## Lytic regulatory protein, putative (SAOUHSC_02390), Staphylococcus aureus

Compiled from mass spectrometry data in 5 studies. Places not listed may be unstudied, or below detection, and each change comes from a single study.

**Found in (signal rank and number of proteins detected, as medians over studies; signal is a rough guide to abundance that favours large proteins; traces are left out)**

  cultured cells  rank 590 of 1400 (4 studies, 380 to 620)

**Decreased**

  Staphylococcus aureus USA300 JE2 strains grown in Mueller-Hinton broth | monensin-resistant mutant 2 vs susceptible parent strain | 1.8-fold (n=2)
  Staphylococcus aureus USA300 JE2 strains grown in Mueller-Hinton broth | monensin-resistant mutant 3 vs susceptible parent strain | 2.3-fold (n=2)
  Staphylococcus aureus USA300 JE2 strains grown in Mueller-Hinton broth | monensin-resistant mutant 4 vs susceptible parent strain | 1.6-fold (n=2)

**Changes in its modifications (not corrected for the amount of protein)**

  T330 phosphorylation (Q2FWA8): Staphylococcus aureus cultures exposed to acidic DMEM | stp deletion vs wild type | 65-fold higher (n=4)
  T330 phosphorylation (Q2FWA8): Staphylococcus aureus NCTC 8325 cells | stp deletion vs wild type, both at pH 5.5 | 61-fold higher (n=4)
  T331 phosphorylation (Q2FWA8): Staphylococcus aureus cultures exposed to acidic DMEM | stp deletion vs wild type | 24-fold higher (n=4)